MMP0704 – Iron-sulfur cluster carrier protein in Methanococcus maripaludis [Q6LZC5]

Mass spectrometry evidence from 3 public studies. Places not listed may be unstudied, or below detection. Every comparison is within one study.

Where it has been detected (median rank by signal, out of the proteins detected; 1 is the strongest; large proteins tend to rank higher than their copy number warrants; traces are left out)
- cultured cells (Methanococcus maripaludis with Desulfovibrio vulgaris) [no. 310 of 3000 (1 study)]
- cultured cells [no. 210 of 730 (3 studies, 200 to 240)]

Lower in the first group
- HR2 coculture sample 1000 vs ancestral coculture, in syntrophic coculture of Methanococcus maripaludis and Desulfovibrio vulgaris: 2.7-fold (n=5)